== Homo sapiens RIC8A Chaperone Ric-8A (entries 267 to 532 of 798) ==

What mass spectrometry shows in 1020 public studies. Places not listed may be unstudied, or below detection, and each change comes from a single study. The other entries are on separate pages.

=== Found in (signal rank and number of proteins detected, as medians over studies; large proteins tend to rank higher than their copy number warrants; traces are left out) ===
low-grade serous ovarian carcinoma cell lines: #2000 of 5500 (1 study)
gastric tumor stroma: #1000 of 1500 (1 study)
A549 cells (Homo sapiens with Influenza B virus): #1900 of 5300 (1 study)
CaOV3 cells: #1900 of 5000 (1 study)
iPSC-derived microglia: #2100 of 6500 (3 studies, 1800 to 2800)
Jurkat cells: #2100 of 6500 (15 studies, middle half 1800 to 2300)
trophoblast stem cells: #1900 of 5200 (2 studies, 1500 to 2300)
AsPC-1 cells: #2000 of 5300 (2 studies, 1900 to 2000)
LP-1 cells: #2400 of 8100 (1 study)
skull bone marrow: #1800 of 4300 (1 study)
ALL-SIL cells: #1500 of 3300 (1 study)
LN-229 cells: #1400 of 2900 (1 study)
meibomian gland carcinoma cells: #1600 of 3800 (1 study)
synovial membrane: #2200 of 7000 (1 study)
HAP1 cells: #2300 of 7100 (10 studies, middle half 1800 to 3100)
HFF-1 cells (Homo sapiens with Monkeypox virus): #1500 of 3000 (1 study)
stem cell-derived cardiomyocyte aggregates: #1700 of 4000 (1 study)
peripheral blood mononuclear cells: #2100 of 5900 (5 studies, 440 to 2700)
Ishikawa cells: #2000 of 5400 (2 studies, 1900 to 2000)
PANC-1 and stellate cell co-culture: #1200 of 2000 (1 study)
SiHa cells (Homo sapiens with Human papillomavirus type 16): #1700 of 3900 (1 study)
breast tumor: #1800 of 4600 (5 studies, 1600 to 2400)
CD8+ T cells: #1400 of 2800 (2 studies, 1000 to 1800)
TT cells: #2400 of 8100 (1 study)
subcutaneous adipose tissue: #1900 of 4800 (2 studies, 1300 to 2400)
THP-1 macrophages: #2000 of 5500 (7 studies, 1300 to 3000)
H460 cells: #2200 of 6500 (1 study)
HBEC3-KT cells: #1800 of 4600 (1 study)
ovarian tumor: #2300 of 7300 (3 studies, 2200 to 2700)
THP-1 cells: #2100 of 5900 (13 studies, middle half 1800 to 2800)
PLB-985 cells: #2100 of 5900 (1 study)
carotid atherosclerotic plaque: #1800 of 4400 (1 study)
skin: #1900 of 5000 (4 studies, 1300 to 2500)
P12-ICHIKAWA cells: #1600 of 3300 (1 study)
skeletal muscle myotubes: #1600 of 3400 (2 studies, 1400 to 1800)
induced pluripotent stem cells: #2400 of 7700 (14 studies, middle half 2100 to 2900)
RCC4 cells: #2200 of 6300 (1 study)
ovarian clear cell carcinoma cells: #2100 of 6100 (1 study)
MD55A3 cells: #2400 of 7700 (1 study)
trophectoderm-like cells: #2600 of 8600 (1 study)
KG-1a cells: #2100 of 6000 (1 study)
C-28/I2 cells: #1700 of 3800 (1 study)
PSN1 cells: #2600 of 8900 (1 study)
COR-L24 cells: #2500 of 8500 (1 study)
H1299 cells: #2400 of 7500 (2 studies, 2100 to 2700)
Merkel cell carcinoma xenograft tumor (Homo sapiens with Mus musculus): #2900 of 11000 (1 study)
iPSC-derived cardiomyocytes: #2200 of 6100 (6 studies, 1200 to 3800)
HFF-1 cells (Homo sapiens with Human betaherpesvirus 5): #2000 of 5100 (1 study)
prostate tumor orthograft (Homo sapiens with Mus musculus): #1500 of 3000 (1 study)
differentiated neural progenitor cells: #2100 of 5900 (1 study)
skull: #1800 of 4200 (2 studies, 1200 to 2400)
melanoma: #2400 of 7300 (3 studies, 1400 to 2600)
temporal cortex: #1900 of 4800 (2 studies, 1600 to 2300)
BT-474 cells: #2100 of 5800 (4 studies, 1300 to 2700)
BT-20 cells: #2200 of 6000 (2 studies, 1800 to 2600)
HFE145 cells: #1400 of 2400 (1 study)
ML-2 cells: #2100 of 5800 (1 study)
A1847 cells: #1900 of 4400 (1 study)
myotubes: #1700 of 3500 (2 studies, 1500 to 1800)
Mono-Mac-6 cells: #2200 of 6000 (1 study)
PNT1A cells: #2100 of 5300 (1 study)
meninges: #1600 of 3100 (1 study)
aortic endothelial cells: #2200 of 6100 (2 studies, 2200 to 2300)
KM12L4a cells: #2100 of 5600 (1 study)
SW480 cells: #2400 of 6900 (7 studies, 1700 to 3500)
exocrine pancreas: #2200 of 5800 (2 studies, 1700 to 2600)
pancreatic islets: #2200 of 5800 (2 studies, 1700 to 2600)
hTERT-BJ-5ta fibroblasts: #1400 of 2300 (1 study)
vertebra: #2200 of 5700 (1 study)
macrophages: #1700 of 3600 (2 studies, 1600 to 1800)
HFF-1 cells: #2000 of 4700 (4 studies, 1600 to 2200)
U251 cells: #2300 of 6600 (2 studies, 2000 to 2700)
iPSC-derived macrophages: #1900 of 4500 (4 studies, 1600 to 2600)
RPE1 cells: #1600 of 3000 (5 studies, 330 to 1800)
RD cells: #2500 of 7700 (2 studies, 2500 to 2600)
LPS141 cells: #2300 of 6600 (1 study)
iPSC-derived podocytes: #1700 of 3400 (1 study)
SQ20B cells: #1600 of 3200 (1 study)
SK-HEP-1 cells: #1700 of 3600 (1 study)
KGN cells: #1800 of 4100 (3 studies, 170 to 2300)
ventricular zone: #1500 of 2600 (1 study)
fibroblasts (Homo sapiens with human cytomegalovirus): #2400 of 6600 (1 study)
dentate gyrus: #2000 of 4900 (1 study)
hepatic stellate cells: #2300 of 6400 (1 study)
SNU-387 cells: #2300 of 6300 (2 studies, 1800 to 2800)
anterior lens capsule: #2100 of 5500 (1 study)
lung tumor: #2200 of 5700 (4 studies, 1500 to 2900)
Hs 578T cells: #2200 of 5600 (2 studies, 1700 to 2700)
PL45 cells: #1400 of 2500 (1 study)
blood platelets: #1800 of 3700 (2 studies)
exocrine pancreas parenchyma: #2200 of 5900 (1 study)
CD4+ CAR-T cells: #2100 of 5100 (1 study)
cortical neurons: #1400 of 2200 (1 study)
DLD-1 cells: #2100 of 5200 (6 studies, 1600 to 2800)
iPSC-derived cardiac cells: #2400 of 6800 (1 study)
retinal pigment epithelium: #2500 of 7100 (1 study)
iPS cells: #2500 of 7100 (2 studies, 2200 to 2800)
KM12SM cells: #2400 of 6700 (1 study)
B-ALL cells: #1300 of 1800 (1 study)
SUM159PT cells: #2200 of 5600 (5 studies, 1300 to 2800)
pelvis bone marrow: #2200 of 5500 (1 study)
UPMD2 cells: #1700 of 3200 (1 study)
pancreatic tumor: #2700 of 8200 (2 studies, 2100 to 3300)
substantia nigra: #2100 of 5000 (2 studies, 1400 to 2800)
SK-N-SH cells (Homo sapiens with Severe acute respiratory syndrome coronavirus 2): #2000 of 4600 (1 study)
stem cell-derived cerebral organoids: #2200 of 5600 (1 study)
iPSC-derived cardioids: #2000 of 4600 (1 study)
SNU-C5 cells (Homo sapiens with Escherichia coli): #2900 of 9100 (1 study)
KARPAS-45 cells: #1700 of 3400 (1 study)
hematopoietic stem cells: #1800 of 3500 (1 study)
LOUCY cells: #1800 of 3600 (1 study)
AML blasts: #2300 of 5800 (2 studies, 1500 to 3100)
AML cells: #2300 of 5800 (4 studies, 1800 to 4100)
A549 cells (Homo sapiens with Influenza A virus): #2500 of 7100 (4 studies, 1800 to 3500)
CCRF-CEM cells: #1800 of 3600 (1 study)
K562 cells: #2400 of 6200 (19 studies, middle half 2100 to 2600)
Burkitt lymphoma tumor: #2100 of 4900 (1 study)
PEER cells: #1800 of 3400 (1 study)
pancreatic duct-like organoids: #2200 of 5200 (2 studies, 1900 to 2400)
HPB-ALL cells: #1700 of 3200 (1 study)
OCI-AML2 cells: #2400 of 6100 (1 study)
adrenal gland: #2500 of 6900 (2 studies, 2400 to 2700)
HSB-2 cells: #1800 of 3300 (1 study)
A375 cells: #2400 of 6000 (12 studies, middle half 1900 to 2700)
cerebral cortex: #2300 of 5500 (4 studies, 1900 to 2900)
midbrain organoids: #2000 of 4400 (2 studies, 1300 to 2800)
143B cells: #2100 of 4500 (1 study)
cortical plate: #1600 of 2600 (1 study)
thymus: #1700 of 3100 (1 study)
hESC-derived organoids: #2600 of 7200 (1 study)
LN-18 cells: #1500 of 2300 (1 study)
293T cells (Homo sapiens with Severe acute respiratory syndrome coronavirus 2): #2700 of 7600 (1 study)
myocardium: #2400 of 6000 (1 study)
jejunal enterocytes: #2400 of 6200 (1 study)
T cells: #2000 of 4000 (5 studies, 1300 to 2500)
aortic smooth muscle cells: #2200 of 5300 (1 study)
HT-29 cells: #2700 of 7500 (5 studies, 1900 to 4200)
gastric cancer cell lines: #2700 of 7500 (1 study)
H226 cells: #1700 of 3100 (1 study)
pericytes: #2500 of 6500 (1 study)
MM6 cells: #2400 of 5900 (1 study)
Huh7 cells (Homo sapiens with Severe acute respiratory syndrome coronavirus 2): #2400 of 5900 (2 studies, 2000 to 2700)
KG-1 cells: #2400 of 6000 (1 study)
293T cells: #2700 of 7600 (1 study)
skin-derived mast cells: #2000 of 4100 (1 study)
pericytes (Homo sapiens with Human immunodeficiency virus 1 with Severe acute respiratory syndrome coronavirus 2): #2500 of 6500 (1 study)
SK-BR-3 cells: #2300 of 5700 (2 studies, 1400 to 3300)
premotor cortex: #1900 of 3700 (1 study)
heart left ventricle: #2600 of 6800 (2 studies, 2000 to 3100)
HEK293 cells: #2600 of 6800 (33 studies, middle half 2200 to 3100)
WI-38 cells: #1600 of 2500 (1 study)
platelets: #1900 of 3500 (4 studies, 1500 to 2300)
hippocampus: #2200 of 4800 (3 studies, 1300 to 2300)
HEK293T cells: #2400 of 5700 (35 studies, middle half 1900 to 2700)
pelvis: #2300 of 5400 (1 study)
coronary artery smooth muscle cells: #1900 of 3600 (2 studies, 1800 to 2000)
MOLT-4 cells: #2400 of 5600 (2 studies, 2200 to 2600)
colorectal tumor: #2800 of 8000 (2 studies, 2300 to 3400)
H441 cells: #2800 of 7700 (2 studies)
Caco-2 cells (Homo sapiens with Severe acute respiratory syndrome coronavirus 2): #2300 of 5100 (4 studies, 1200 to 3100)
prostate cancer cells: #2900 of 8400 (2 studies, 2500 to 3300)
DKFZ-BT40 cells: #2400 of 5600 (1 study)
SUP-T1 cells: #1800 of 3100 (1 study)
SK-MEL-239 cells: #2200 of 4700 (1 study)
WaGa cells (Homo sapiens with Merkel cell polyomavirus): #2100 of 4200 (1 study)
tonsil: #2300 of 5000 (1 study)
LS1034 cells: #2800 of 7900 (1 study)
NB1 cells: #2900 of 8300 (2 studies, 2800 to 3000)
bronchoalveolar lavage fluid: #2200 of 4600 (1 study)
monocytes: #1700 of 3000 (3 studies, 1700 to 2600)
low-density neutrophils: #1800 of 3200 (1 study)
monocyte-derived mature dendritic cells (Homo sapiens with Human alphaherpesvirus 2): #2000 of 3900 (1 study)
olfactory neuroepithelial cells: #1700 of 2900 (1 study)
metastatic pancreatic ductal adenocarcinoma tumor: #2700 of 7000 (1 study)
SNU-C5 cells: #2900 of 8000 (1 study)
pericytes (Homo sapiens with Severe acute respiratory syndrome coronavirus 2): #2600 of 6500 (1 study)
blood neutrophils: #2000 of 4000 (6 studies, 1700 to 2400)
HPAC cells: #2000 of 4100 (2 studies, 1300 to 2800)
CHME3 cells: #2000 of 3800 (1 study)
HFFF-TERT fibroblasts (Homo sapiens with Human betaherpesvirus 5): #2700 of 7000 (2 studies, 2400 to 3000)
hippocampal graft (Homo sapiens with Mus musculus): #2800 of 7600 (1 study)
lung: #2500 of 5800 (5 studies, 1700 to 3100)
mature monocyte-derived dendritic cells (Homo sapiens with human herpesvirus 1): #2000 of 3800 (1 study)
Kasumi-1 cells: #2300 of 5000 (2 studies, 2200 to 2400)
neural stem cells: #3000 of 8400 (2 studies, 2100 to 3800)
NCI-H929 cells: #3000 of 8500 (1 study)
VM-Cub-1 cells: #1600 of 2400 (1 study)
cardiac organoids: #2300 of 5100 (2 studies, 2100 to 2500)
foreskin fibroblasts: #1800 of 3000 (3 studies, 1300 to 1900)
stem cell-derived islets: #2200 of 4700 (1 study)
A549-ACE2 cells (Homo sapiens with Severe acute respiratory syndrome coronavirus 2): #2500 of 5700 (3 studies, 2300 to 2800)
microglia: #2800 of 7200 (1 study)
embryoid bodies: #2800 of 7200 (1 study)
OVCAR-3 cells: #3000 of 8700 (2 studies, 2900 to 3200)
MOLT-16 cells: #1900 of 3400 (1 study)
HMEC-1 cells: #1900 of 3300 (1 study)
HPAF-II cells: #2300 of 4900 (1 study)
DKFZ-BT66 cells: #2500 of 5700 (1 study)
lung microvascular endothelial cells: #2200 of 4600 (1 study)
MEL202 R625G-DEG cells: #2900 of 7900 (1 study)
cardiac microtissue: #1900 of 3300 (1 study)
embryonic stem cells: #3000 of 8100 (4 studies, 2600 to 3900)
SK-MEL-2 cells: #2700 of 6600 (1 study)
pancreas: #2600 of 6200 (3 studies, 2300 to 3100)
TEX cells: #2700 of 6800 (1 study)
MV4-11 cells: #2700 of 6700 (5 studies, 2200 to 3000)
SIG-M5 cells: #2500 of 5800 (1 study)
ovarian carcinoma: #2200 of 4400 (1 study)
intestine: #1700 of 2600 (1 study)
monocyte-derived macrophages: #2500 of 5800 (3 studies, 2500 to 2900)
SCC61 cells: #1900 of 3300 (1 study)
brain organoids (Homo sapiens with Oropouche virus): #2400 of 5200 (1 study)
OCI-AML5 cells: #2600 of 5900 (1 study)
MIA PaCa-2 cells: #2600 of 6100 (9 studies, middle half 2000 to 3100)
THP-1 cells (Homo sapiens with Semliki Forest virus): #2300 of 4900 (1 study)
cytotrophoblast progenitor cells: #1800 of 2900 (1 study)
AMO-1 cells: #2100 of 3900 (2 studies, 1800 to 2400)
colon mucosa: #2400 of 4900 (1 study)
sonicate fluid: #1800 of 2700 (1 study)
RMG-1 cells: #1700 of 2500 (1 study)
RS4;11 cells: #2600 of 5800 (1 study)
LNCaP cells: #2700 of 6400 (4 studies, 2500 to 4300)
monocytes (Homo sapiens with Zika virus): #1800 of 2800 (1 study)
SGBS preadipocytes: #1700 of 2600 (1 study)
HepG2 cells: #2700 of 6700 (16 studies, middle half 2600 to 3200)
HFFF2 cells: #2800 of 6700 (1 study)
esophagus: #2600 of 5900 (2 studies)
Capan-2 cells: #1700 of 2400 (3 studies, 280 to 2000)
bone marrow plasma cells: #2600 of 5900 (1 study)
H9 embryonic stem cells: #2300 of 4600 (1 study)
MOLM-13 cells: #2600 of 5800 (3 studies, 2600 to 3100)
adipose-derived stem cells: #1900 of 3100 (1 study)
urinary bladder: #2300 of 4600 (1 study)
left ventricle myocardium: #1800 of 2700 (1 study)
A549 cells (Homo sapiens with Severe acute respiratory syndrome coronavirus 2): #2300 of 4500 (3 studies, 1500 to 2300)
MEG-01 cells: #2900 of 7300 (2 studies, 2800 to 3000)
22Rv1 cells: #2500 of 5200 (7 studies, 1300 to 3300)
monocyte-derived mature dendritic cells: #2100 of 3900 (1 study)
prefrontal cortex: #3200 of 8500 (1 study)
HPDE cells: #1700 of 2500 (1 study)
MCF-7 cells: #2800 of 6600 (17 studies, middle half 2500 to 3200)
craniopharyngioma: #2100 of 3600 (1 study)
valve interstitial cells: #3000 of 7600 (1 study)
EOL-1 cells: #2700 of 5900 (1 study)
THP-1 cells (Homo sapiens with Mycobacterium marinum): #1900 of 3100 (1 study)
mature monocyte-derived dendritic cells: #2100 of 3800 (1 study)
olfactory bulb: #1800 of 2700 (1 study)
SK-N-SH cells (Homo sapiens with West Nile virus): #2000 of 3200 (1 study)
tumor: #2800 of 6200 (1 study)
ME-1 cells: #2700 of 5800 (1 study)
NCH82 cells: #1800 of 2600 (1 study)
SEM cells: #3200 of 8100 (1 study)
A375R cells: #2600 of 5600 (1 study)
podocytes: #1900 of 2900 (1 study)
circulating osteoprogenitor cells: #1900 of 2900 (1 study)
PL-21 cells: #2700 of 5700 (1 study)
T47D cells: #2700 of 5700 (4 studies, 1500 to 2800)
A549-ACE2 cells: #2700 of 5700 (3 studies, 2300 to 2800)
NLF cells: #2100 of 3600 (1 study)
mitral valve: #1900 of 3000 (1 study)
kidney tubulointerstitium: #2900 of 6800 (1 study)
neural stem cell spheroids: #1800 of 2600 (1 study)
MKL-1 cells (Homo sapiens with Merkel cell polyomavirus): #2200 of 3900 (1 study)
epidermis of skin equivalent: #2200 of 3700 (1 study)
thoracic aorta: #3000 of 6800 (1 study)
cartilage chondrocytes: #2000 of 3100 (1 study)